Mus musculus Try10, Trypsin 10

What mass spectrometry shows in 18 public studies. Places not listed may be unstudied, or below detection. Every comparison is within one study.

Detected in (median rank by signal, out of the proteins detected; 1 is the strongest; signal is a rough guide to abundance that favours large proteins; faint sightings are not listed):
pancreatic cancer cells  no. 280 of 7100 (1 study)
cecal submucosal edema  no. 160 of 2100 (1 study)
intestine  no. 560 of 7600 (3 studies, 220 to 980)
bloodstream-form parasites (Trypanosoma brucei brucei with Mus musculus)  no. 550 of 5300 (1 study)
pancreatic epithelial cells  no. 920 of 5400 (1 study)
pancreatic ductal adenocarcinoma xenograft (Homo sapiens with Mus musculus)  no. 1200 of 2800 (1 study)
pancreatic islets  no. 2400 of 5900 (3 studies, 540 to 2600)
RAW264.7 cells (Mus musculus with Streptococcus suis)  no. 1900 of 2800 (1 study)
intestinal epithelial cells  no. 3200 of 7300 (1 study)

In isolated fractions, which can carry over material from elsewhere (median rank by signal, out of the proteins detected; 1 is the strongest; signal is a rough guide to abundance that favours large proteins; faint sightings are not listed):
pancreas, soluble fraction  no. 150 of 4000 (1 study)
8661 pancreatic cancer cells, culture medium  no. 160 of 2600 (1 study)
9091 pancreatic cancer cells, culture medium  no. 170 of 2700 (1 study)
pancreatic cancer cells, culture medium  no. 430 of 2800 (1 study)

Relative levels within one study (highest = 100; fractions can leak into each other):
liver 100, kidney 47, brain 42

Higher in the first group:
4 weeks vs 1 week of age — kidney of C57BL/6J mice — 1.9x (n=10)
cerulein-induced acute pancreatitis vs sham — pancreas of mice — 1.6x (n=6)

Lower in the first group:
trametinib plus nintedanib (3 days) vs untreated — secreted proteins in concentrated culture supernatant of mouse 9091 pancreatic cancer cells — 2.2x (n=3)

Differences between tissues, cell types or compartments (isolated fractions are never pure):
liver vs brain — Mus musculus — 2.4x higher (n=2)